20-HDoHE

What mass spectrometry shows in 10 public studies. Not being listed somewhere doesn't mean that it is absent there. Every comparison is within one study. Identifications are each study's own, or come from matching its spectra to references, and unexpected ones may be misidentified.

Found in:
feces (Homo sapiens) — 2 studies
blood plasma (Homo sapiens) — 1 study
liver (Homo sapiens) — 1 study
heart (Mus musculus) — 1 study
lung (Mus musculus) — 1 study
liver (Mus musculus) — 1 study
colon (Mus musculus) — 1 study
blood plasma (Mus musculus) — 1 study
colon (Rattus norvegicus) — 1 study
blood plasma (Rattus norvegicus) — 1 study

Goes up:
blood plasma of male F344 Pirc rats | low-dose TP-252 vs control diet | 2.3x (n=7)

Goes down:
tumor-adjacent normal colon of male F344 Pirc rats | high-dose TP-252 plus naproxen vs control diet | 1.9x (n=7)
feces of infants and young children | age 24 months vs birth | 3.8x (n=40)